## PC 18:1_24:0

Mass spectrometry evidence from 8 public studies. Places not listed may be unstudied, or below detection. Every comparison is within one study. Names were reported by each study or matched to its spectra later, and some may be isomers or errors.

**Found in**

- Abram cells (Canis lupus familiaris)	1 study
- Angus cells (Canis lupus familiaris)	1 study
- Bliley cells (Canis lupus familiaris)	1 study
- C2 cells (Canis lupus familiaris)	1 study
- CML10C2 cells (Canis lupus familiaris)	1 study
- CML6M cells (Canis lupus familiaris)	1 study
- CMT12 cells (Canis lupus familiaris)	1 study
- CMT27 cells (Canis lupus familiaris)	1 study
- CTAC cells (Canis lupus familiaris)	1 study
- D17 cells (Canis lupus familiaris)	1 study
- DH82 cells (Canis lupus familiaris)	1 study
- Gracie cells (Canis lupus familiaris)	1 study
- HMPOS cells (Canis lupus familiaris)	1 study
- Jones cells (Canis lupus familiaris)	1 study
- Kinsey cells (Canis lupus familiaris)	1 study
- OS24 cells (Canis lupus familiaris)	1 study
- OSA8 cells (Canis lupus familiaris)	1 study
- PARKS cells (Canis lupus familiaris)	1 study
- SB cells (Canis lupus familiaris)	1 study
- STSA-1 cells (Canis lupus familiaris)	1 study
- Tyler1 cells (Canis lupus familiaris)	1 study
- Tyler2 cells (Canis lupus familiaris)	1 study
- Yamane cells (Canis lupus familiaris)	1 study
- skeletal muscle (Danio rerio)	1 study
- A375 cells (Homo sapiens)	1 study
- RCC4 cells (Homo sapiens)	1 study
- liver (Mus musculus)	1 study
- blood serum (Rattus norvegicus)	1 study
- lung (Rattus norvegicus)	1 study

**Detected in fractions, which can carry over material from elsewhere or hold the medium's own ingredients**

- skeletal muscle, mitochondria (Mus musculus)	1 study

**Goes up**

- human A375 melanoma cells; ranolazine vs no ranolazine, in vemurafenib-resistant cells: 6.4x (n=4)

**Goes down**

- human A375 melanoma cells; vemurafenib-resistant vs parental: 5.1x (n=4)